## ELP2, Elongator complex protein 2 in Homo sapiens (entries 1 to 281 of 562)

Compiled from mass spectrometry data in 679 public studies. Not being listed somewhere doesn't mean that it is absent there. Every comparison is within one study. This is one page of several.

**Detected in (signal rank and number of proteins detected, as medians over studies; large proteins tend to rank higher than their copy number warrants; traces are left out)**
• epithelial cells  #240 of 2900 (1 study)
• iPSC-derived midbrain progenitor cells  #960 of 6700 (1 study)
• giant cell tumor of bone cells  #1100 of 7000 (1 study)
• bone marrow mesenchymal stem cells  #1200 of 7100 (1 study)
• HCCLM3 cells  #1100 of 5800 (1 study)
• osteosarcoma cells  #1300 of 7100 (1 study)
• D283 Med cells  #1500 of 9600 (1 study)
• GSC456 glioblastoma stem cells  #1400 of 7000 (1 study)
• osteoblasts  #1400 of 7100 (1 study)
• Flp-In 293 cells  #1500 of 7700 (1 study)
• HEK293T cells (Homo sapiens with Severe acute respiratory syndrome coronavirus 2)  #1200 of 5200 (1 study)
• head and neck squamous cell carcinoma tumor  #1700 of 9200 (1 study)
• melanoma  #1600 of 7400 (2 studies, 1500 to 1600)
• SW1710 cells  #940 of 2500 (1 study)
• RT-112 cells  #960 of 2600 (1 study)
• iPSC-derived retinal pigment epithelium  #1800 of 7600 (1 study)
• kidney tubular epithelial cells  #2000 of 9200 (1 study)
• urothelial cells  #1800 of 7500 (1 study)
• urothelial cells (Homo sapiens with BK polyomavirus)  #1800 of 7500 (1 study)
• cultured adipocytes  #1600 of 6000 (1 study)
• embryoid bodies  #1800 of 7200 (1 study)
• 3D bone model  #1300 of 3300 (1 study)
• LS180 cells  #2300 of 11000 (1 study)
• imBMEP-A cells  #1400 of 3500 (1 study)
• CHP-212 cells  #1000 of 1900 (1 study)
• SH-SY5Y cells  #2000 of 7500 (13 studies, middle half 1800 to 3100)
• 293T cells  #2000 of 7600 (1 study)
• renal proximal tubular epithelial cells  #2000 of 7500 (1 study)
• stem cell-derived cerebral organoids  #1800 of 5600 (1 study)
• H460 cells  #1900 of 6500 (1 study)
• Ewing sarcoma cells  #2000 of 7300 (1 study)
• 293T cells (Homo sapiens with Severe acute respiratory syndrome coronavirus 2)  #2100 of 7600 (1 study)
• renal proximal tubular epithelial cells (Homo sapiens with BK polyomavirus)  #2100 of 7500 (1 study)
• A673 cells  #1800 of 5900 (2 studies, 1700 to 2000)
• cervical squamous cell carcinoma cells  #1900 of 6300 (1 study)
• HL-60 cells  #1800 of 5800 (2 studies, 1400 to 2300)
• A-498 cells  #2100 of 7400 (1 study)
• Ramos cells  #1600 of 4500 (5 studies, 780 to 2400)
• JeKo-1 cells  #1800 of 5500 (1 study)
• HUVEC-CS cells  #1900 of 5900 (1 study)
• COR-L24 cells  #2300 of 8500 (1 study)
• iPSC-derived cardioids  #1700 of 4600 (1 study)
• placenta barrier model  #2100 of 7000 (1 study)
• cultured cancer cells  #2300 of 8300 (1 study)
• U1 cells (Homo sapiens with Human immunodeficiency virus 1)  #2000 of 6400 (1 study)
• ovarian clear cell carcinoma cells  #2000 of 6100 (1 study)
• AML cells  #1900 of 5700 (3 studies, 1000 to 2900)
• UM-UC-3 cells  #1900 of 5200 (1 study)
• Jurkat cells  #2100 of 6700 (12 studies, middle half 1600 to 3200)
• K562 cells  #2000 of 6100 (21 studies, middle half 1800 to 2600)
• HFFF2 cells  #2100 of 6700 (1 study)
• NALM-6 cells  #2400 of 8100 (1 study)
• DU145 cells  #2100 of 6200 (2 studies, 2000 to 2100)
• lymphoma cell lines  #2500 of 9100 (1 study)
• NCI-H660 cells  #2600 of 9500 (1 study)
• MIA PaCa-2 cells  #2100 of 6100 (8 studies, middle half 1900 to 2400)
• BT-474 cells  #2100 of 6100 (3 studies, 1900 to 3300)
• LS174T cells  #1900 of 4700 (2 studies, 1800 to 2000)
• keratinocytes  #1800 of 4200 (3 studies, 1500 to 2900)
• NBL-S cells  #1700 of 3900 (1 study)
• A549 cells (Homo sapiens with Simian adenovirus Y25 with Severe acute respiratory syndrome coronavirus 2)  #2200 of 6400 (1 study)
• H9 embryonic stem cells  #1900 of 4600 (1 study)
• hTERT RPE-1 cells  #2300 of 7100 (3 studies, 1700 to 2900)
• BT-549 cells  #2400 of 7200 (2 studies)
• NT2-D1 cells  #1900 of 4800 (1 study)
• iPS cells  #1700 of 3800 (4 studies, 1400 to 2100)
• HAP1 cells  #2400 of 7100 (10 studies, middle half 1700 to 2900)
• HFFF2 cells (Homo sapiens with Human betaherpesvirus 5)  #2300 of 6800 (1 study)
• U937 cells  #2200 of 5800 (5 studies, 1900 to 2900)
• induced pluripotent stem cells  #2500 of 7700 (15 studies, middle half 1500 to 2800)
• N/TERT keratinocytes  #2000 of 4700 (1 study)
• MO3.13 cells  #1600 of 3200 (1 study)
• T47D cells  #2200 of 5700 (4 studies, 1500 to 3300)
• BJ fibroblasts  #1400 of 2500 (1 study)
• MCF10A cells  #2500 of 7200 (5 studies, 1800 to 3400)
• LM2 cells  #2500 of 7400 (1 study)
• iPSC-derived cardiac cells  #2400 of 6800 (1 study)
• PSN1 cells  #2800 of 8900 (1 study)
• foreskin fibroblasts  #2500 of 7200 (1 study)
• NLF cells  #1800 of 3600 (1 study)
• TEX cells  #2400 of 6800 (1 study)
• T24 cells  #2600 of 7700 (2 studies, 1800 to 3400)
• mesangial cells  #2400 of 6800 (1 study)
• MDA-MB-468 cells  #2400 of 6700 (3 studies, 2300 to 2900)
• mesenchymal stem cells  #2600 of 7500 (1 study)
• A549 cells (Homo sapiens with Influenza B virus)  #2200 of 5300 (1 study)
• urothelial tumoroids  #1800 of 3800 (1 study)
• brain organoids (Homo sapiens with Oropouche virus)  #2200 of 5200 (1 study)
• lentoid bodies  #2800 of 8700 (1 study)
• BLM cells  #2700 of 7700 (1 study)
• SK-MEL-239 cells  #2100 of 4700 (1 study)
• Merkel cell carcinoma xenograft tumor (Homo sapiens with Mus musculus)  #3100 of 11000 (1 study)
• Huh7 cells (Homo sapiens with Severe acute respiratory syndrome coronavirus 2)  #2700 of 7600 (1 study)
• MelJuSo cells  #2500 of 6700 (1 study)
• fibroblasts (Homo sapiens with Murine respirovirus)  #2600 of 7300 (1 study)
• HT-1080 cells  #2200 of 5000 (5 studies, 2100 to 3100)
• mammary xenograft tumor (Homo sapiens with Mus musculus)  #2800 of 8100 (1 study)
• IMR-32 cells  #1700 of 3200 (1 study)
• MFM223 and MDA-MB-231 cells  #2600 of 6900 (1 study)
• RKO cells  #2400 of 5900 (7 studies, 1400 to 3100)
• MEL202 R625G-DEG cells  #2700 of 7900 (1 study)
• limbal epithelial stem cells  #2000 of 4100 (1 study)
• lung microvascular endothelial cells  #2100 of 4600 (1 study)
• KYSE-270 cells  #2800 of 8300 (1 study)
• BJ-5ta cells  #2500 of 6400 (1 study)
• bladder cancer cell lines  #2200 of 4900 (1 study)
• UT-7 cells  #2400 of 5900 (1 study)
• tumor pericytes  #2300 of 5600 (1 study)
• NCI-H1568 cells  #2700 of 7200 (1 study)
• HUVEC  #2700 of 7500 (4 studies, 2100 to 4300)
• EOL-1 cells  #2400 of 5900 (1 study)
• 22Rv1 cells  #2400 of 5600 (6 studies, 2200 to 3400)
• embryonic stem cells  #2700 of 7200 (5 studies, 1400 to 4000)
• granulosa cells  #2400 of 5700 (1 study)
• neural progenitor cells  #2700 of 7300 (3 studies, 2400 to 3400)
• LM3 cells  #2300 of 5300 (1 study)
• MCF-7 cells  #2600 of 6400 (19 studies, middle half 2100 to 3300)
• SCaBER cells  #2400 of 5400 (1 study)
• HCT116 cells  #2500 of 6000 (27 studies, middle half 2000 to 2800)
• retinal pigment epithelium  #2700 of 7100 (1 study)
• RD cells  #2800 of 7700 (2 studies, 2800 to 2900)
• GAMG cells  #2700 of 7000 (2 studies, 2500 to 2900)
• pancreatic cancer cells  #2700 of 7000 (2 studies, 2700 to 2800)
• double-positive cells  #2500 of 5800 (1 study)
• liver sinusoidal endothelial cells  #2700 of 6800 (1 study)
• SCC13 cells  #2200 of 4400 (1 study)
• A549 cells (Homo sapiens with Human adenovirus C serotype 5)  #2500 of 5600 (1 study)
• MOLM-13 cells  #2500 of 5800 (3 studies, 1500 to 2700)
• HEK293T cells  #2500 of 5800 (34 studies, middle half 2100 to 2900)
• 143B cells  #2200 of 4500 (1 study)
• K029A cells  #2700 of 6600 (1 study)
• 92-1 cells  #1800 of 2900 (1 study)
• MRC-5 cells  #2600 of 5900 (1 study)
• PLB-985 cells  #2600 of 5900 (1 study)
• LNCaP cells  #2600 of 6300 (5 studies, 2300 to 2900)
• IMR-90 cells  #2900 of 7500 (1 study)
• HaCaT cells  #2800 of 7100 (4 studies, 1100 to 3700)
• pelvis bone marrow  #2500 of 5500 (1 study)
• SUM159PT cells  #2500 of 5600 (5 studies, 2400 to 2800)
• SNU-C5 cells (Homo sapiens with Escherichia coli)  #3200 of 9100 (1 study)
• EGI-1 cells  #2600 of 5800 (1 study)
• UPMD2 cells  #1900 of 3200 (1 study)
• MDA-MB-231-LM2 cells  #2500 of 5600 (1 study)
• A375 cells  #2600 of 6000 (10 studies, middle half 2400 to 3000)
• LUHMES cells  #2300 of 4700 (2 studies, 2200 to 2500)
• SUP-T1 cells  #1900 of 3100 (1 study)
• vertebra bone marrow  #2500 of 5400 (1 study)
• HFFF-TERT fibroblasts (Homo sapiens with human cytomegalovirus)  #2600 of 5800 (1 study)
• MRC-5 cells (Homo sapiens with Simian adenovirus Y25 with Severe acute respiratory syndrome coronavirus 2)  #2600 of 5900 (1 study)
• A549-ACE2 cells (Homo sapiens with Severe acute respiratory syndrome coronavirus 2)  #2600 of 5700 (2 studies)
• OCI-AML2 cells  #2500 of 5200 (2 studies, 2200 to 2700)
• MM6 cells  #2600 of 5900 (1 study)
• Kasumi-1 cells  #2300 of 4500 (3 studies, 2300 to 2900)
• JJN-3 cells  #3100 of 8400 (1 study)
• SNU-C5 cells  #3000 of 8000 (1 study)
• urothelial tumor cells  #2100 of 3700 (1 study)
• MM.1S cells  #2800 of 6800 (5 studies, 1800 to 4000)
• anterior lens capsule  #2500 of 5500 (1 study)
• RS4;11 cells  #2600 of 5800 (1 study)
• U2OS cells  #2800 of 6600 (13 studies, middle half 2200 to 3200)
• DLD-1 cells  #2400 of 4600 (7 studies, 1800 to 2800)
• cardiac organoids  #2800 of 6600 (1 study)
• pluripotent stem cells  #2600 of 5600 (1 study)
• H4 neuroglioma cells  #2000 of 3500 (1 study)
• fibroblasts  #2900 of 7000 (4 studies, 2600 to 4200)
• trophectoderm-like cells  #3200 of 8600 (1 study)
• organotypic epidermis  #2900 of 6700 (1 study)
• SNU-423 cells  #2800 of 6600 (1 study)
• medulloblastoma tumor  #3200 of 8300 (1 study)
• iPSC-derived dopaminergic neurons  #3300 of 8800 (1 study)
• 1321N1 cells  #3700 of 11000 (1 study)
• T cells  #2300 of 4200 (4 studies, 1700 to 2800)
• MV4-11 cells  #2900 of 6700 (5 studies, 2700 to 4800)
• A2780 cells  #3000 of 7300 (3 studies, 2800 to 3500)
• midbrain organoids  #2800 of 6300 (1 study)
• LPS141 cells  #2900 of 6600 (1 study)
• SIG-M5 cells  #2700 of 5800 (1 study)
• HepAD38 cells  #2400 of 4400 (1 study)
• A549-ACE2 cells  #2700 of 5700 (2 studies, 2600 to 2800)
• neurons  #2700 of 5800 (1 study)
• MCF7 and T47D cells  #3100 of 7400 (1 study)
• ChiPS4 cells  #2200 of 3900 (1 study)
• SW480 cells  #3100 of 7400 (6 studies, 1600 to 4300)
• prostate tumor orthograft (Homo sapiens with Mus musculus)  #2000 of 3100 (1 study)
• enteroids  #2800 of 6300 (1 study)
• A549 cells  #3100 of 7200 (19 studies, middle half 2700 to 3700)
• HepG2 cells  #3000 of 7000 (16 studies, middle half 2300 to 3500)
• HEK293 cells  #3000 of 7000 (34 studies, middle half 2000 to 3600)
• CD34+ hematopoietic stem/progenitor cells  #3000 of 7000 (1 study)
• DAOY cells  #3000 of 7000 (1 study)
• prostate cancer cells  #3600 of 9600 (1 study)
• T-REx-293 cells  #3000 of 7100 (2 studies, 3000 to 3100)
• cerebral organoids  #2900 of 6500 (6 studies, 1600 to 4200)
• Caco-2 cells  #3100 of 7100 (2 studies, 1600 to 4500)
• LX-2 cells  #3100 of 7300 (2 studies)
• dental pulp stem cells  #2400 of 4400 (1 study)
• HMC3 cells  #3300 of 8200 (1 study)
• HPNE cells  #2600 of 4900 (1 study)
• memory T cells  #2700 of 5500 (1 study)
• HFF-1 cells  #3100 of 7200 (2 studies, 2500 to 3700)
• QBI-293 cells  #3100 of 7000 (1 study)
• SK-MEL-147 cells  #3300 of 8000 (1 study)
• CCRF-CEM cells  #2200 of 3600 (1 study)
• OCI-AML3 cells  #2600 of 5100 (2 studies)
• H1299 cells  #3200 of 7500 (2 studies, 3100 to 3300)
• OCI-AML5 cells  #2800 of 5900 (1 study)
• HCT-15 cells  #2700 of 5400 (1 study)
• SEM cells  #3300 of 8100 (1 study)
• WaGa cells (Homo sapiens with Merkel cell polyomavirus)  #2400 of 4200 (1 study)
• iPSC-derived neuronal cells  #3300 of 7600 (1 study)
• MNT-1 cells  #2800 of 5800 (2 studies, 1700 to 3900)
• pancreatic stellate cells  #2400 of 4200 (1 study)
• pluripotent stem cell-derived neurons  #2400 of 4100 (1 study)
• neuroepithelial stem cells  #2100 of 3200 (1 study)
• HEL92.1.7 cells  #2900 of 5800 (1 study)
• SW1463 cells  #3500 of 8600 (1 study)
• THP-1 cells (Homo sapiens with Semliki Forest virus)  #2600 of 4900 (1 study)
• SK-BR-3 cells  #2800 of 5600 (1 study)
• HFFF-TERT fibroblasts (Homo sapiens with Human betaherpesvirus 5)  #3100 of 7000 (2 studies, 2400 to 3800)
• Mono-Mac-6 cells  #2900 of 6000 (1 study)
• cancer-associated fibroblasts  #3100 of 6700 (2 studies, 2900 to 3300)
• U251 cells  #3100 of 6600 (2 studies, 2600 to 3600)
• lung  #3700 of 9800 (2 studies, 2900 to 4600)
• bone marrow plasma cells  #2900 of 5900 (1 study)
• T2 cells  #2600 of 4700 (1 study)
• Mast97 cells  #3500 of 8700 (1 study)
• KG-1 cells  #2900 of 6000 (1 study)
• KARPAS-45 cells  #2200 of 3400 (1 study)
• Hep3B2.1-7 cells  #3100 of 6600 (1 study)
• NIH:OVCAR-3 cells  #2700 of 4900 (1 study)
• sperm  #2700 of 5000 (4 studies, 910 to 2900)
• kidney  #2800 of 5400 (2 studies, 2600 to 3100)
• Huh7 cells (Homo sapiens with SARS coronavirus)  #3100 of 6500 (1 study)
• MDA-MB-231 cells  #2900 of 5800 (18 studies, middle half 2600 to 3300)
• RC-K8 cells  #3400 of 7800 (1 study)
• testis  #2900 of 5700 (1 study)
• induced neurons  #3400 of 7600 (3 studies, 2400 to 3400)
• HEK293 Flp-In cells  #3500 of 8400 (1 study)
• breast tumor  #2800 of 5400 (2 studies, 2200 to 3500)
• CHME3 cells  #2400 of 3800 (1 study)
• AsPC-1 cells  #2800 of 5300 (2 studies, 2500 to 3200)
• patient-derived tumoroids  #3200 of 6600 (1 study)
• colorectal cancer organoid cells  #2700 of 4700 (2 studies, 1900 to 3400)
• pheochromocytoma cells  #2300 of 3600 (1 study)
• PL-21 cells  #2900 of 5700 (1 study)
• PC-3 cells  #3200 of 6900 (7 studies, 2000 to 4500)
• monocyte-derived mature dendritic cells (Homo sapiens with Human alphaherpesvirus 2)  #2400 of 3800 (1 study)
• colorectal tumor  #3900 of 10000 (1 study)
• WM239A cells  #3300 of 7200 (1 study)
• hepatic progenitor cells  #2300 of 3400 (1 study)
• cancer cell lines  #3300 of 6900 (2 studies, 2900 to 3700)
• A549 cells (Homo sapiens with Influenza A virus)  #3300 of 7100 (4 studies, 2200 to 5300)
• pancreatic islets  #3300 of 6900 (1 study)
• NCI-H1975 cells  #3500 of 7900 (1 study)
• iPSC-derived cardiomyocyte differentiation culture  #2600 of 4400 (1 study)
• VCaP cells  #3100 of 6300 (2 studies, 2500 to 3800)
• NCI-H929 cells  #3700 of 8500 (1 study)
• NB4 cells  #3100 of 6000 (1 study)
• PEER cells  #2300 of 3400 (1 study)
• prostate cancer organoids  #3400 of 7100 (1 study)
• HBEC3-KT cells  #2800 of 4600 (1 study)
• ME-1 cells  #3100 of 5800 (1 study)
• bronchial epithelial cells  #3000 of 5500 (1 study)
• THP-1 cells  #3200 of 6100 (9 studies, middle half 2800 to 3300)
• colon cancer cells  #3200 of 6100 (1 study)
• CD4+CCR6+ T cells  #2900 of 5000 (1 study)
• OPM-2 cells  #3700 of 8100 (1 study)
• pancreatic tumor  #3700 of 8200 (2 studies, 3500 to 3900)
• KG-1a cells  #3200 of 6000 (1 study)
• iPSC-derived myoblasts  #3100 of 5700 (1 study)
• medulloblastoma  #3600 of 7700 (2 studies, 3100 to 4100)
• SK-MEL-2 cells  #3300 of 6600 (1 study)
• AC16 cells  #3300 of 6500 (2 studies, 3300 to 3400)
• skin fibroblasts  #2600 of 4100 (3 studies, 1500 to 3200)
• cerebellum  #2500 of 3700 (1 study)
• ARPE-19 cells  #3800 of 8300 (1 study)
• SD-1 cells  #3100 of 5700 (1 study)
• Burkitt lymphoma tumor  #2900 of 4900 (1 study)
• naive T cells  #3100 of 5400 (1 study)
• neural stem cells  #3800 of 8400 (2 studies, 3500 to 4100)
• pericytes  #3400 of 6500 (1 study)